PF3D7_1308200 (carbamoyl-phosphate synthase (ammonia)) in Plasmodium falciparum [Q8IEN3]

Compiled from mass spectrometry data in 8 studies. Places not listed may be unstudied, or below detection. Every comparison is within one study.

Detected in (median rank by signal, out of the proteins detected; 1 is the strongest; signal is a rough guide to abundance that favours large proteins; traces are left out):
* cultured cells	#470 of 3500 (3 studies, 280 to 1000)
* asexual blood stage (Plasmodium falciparum with Homo sapiens)	#610 of 5900 (1 study)
* gametocytes	#1100 of 4300 (1 study)
* cultured cells (Plasmodium falciparum with Homo sapiens)	#910 of 2500 (1 study)
* stage V gametocytes	#1300 of 2300 (1 study)

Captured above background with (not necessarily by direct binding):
* PfAP2-P-3HA pull-down vs control pull-down, in anti-HA immunoprecipitates from Plasmodium falciparum DiCre clone II3 parasites in human erythrocytes at 16 h post-invasion: 4-fold (n=3)
* PfSAMS-GFP-BirA pull-down vs wild-type NF54 control pull-down, in streptavidin pull-downs from schizont-stage Plasmodium falciparum NF54 parasites cultured in human erythrocytes: 6.7-fold (n=3)